## Homo sapiens HS3ST3B1 (Heparan sulfate glucosamine 3-O-sulfotransferase 3B1) [Q9Y662]

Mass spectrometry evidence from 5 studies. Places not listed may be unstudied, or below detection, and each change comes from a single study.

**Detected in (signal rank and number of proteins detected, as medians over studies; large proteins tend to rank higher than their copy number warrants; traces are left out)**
* lymphoma cell lines: rank 4500 of 9100 (1 study)
* articular chondrocytes: rank 4200 of 7200 (1 study)
* iPSC-derived neuronal cells: rank 4600 of 7600 (1 study)

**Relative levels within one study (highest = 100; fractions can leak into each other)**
* fractions of MDA-MB-231 cells: small extracellular vesicles 100, motile vesicles 42, blebbisomes 41, large extracellular vesicles 38

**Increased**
* day 8 vs day 0 of neuronal induction, 2D culture, in human ReNcell neural stem cells differentiated into neurons: 1.7-fold (n=2)
* day 18 vs day 0 of neuronal induction, 2D culture, in human ReNcell neural stem cells differentiated into neurons: 2.6-fold (n=2)
* day 3 vs day 0 of neuronal induction, 3D culture, in human ReNcell neural stem cells differentiated into neurons: 2.1-fold (n=2)
* day 8 vs day 0 of neuronal induction, 3D culture, in human ReNcell neural stem cells differentiated into neurons: 2.7-fold (n=2)
* day 18 vs day 0 of neuronal induction, 3D culture, in human ReNcell neural stem cells differentiated into neurons: 3.5-fold (n=2)

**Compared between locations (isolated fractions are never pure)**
* MoVes vs small EVs, in extracellular vesicles from human MDA-MB-231 breast cancer cells: 2.3-fold lower (n=3)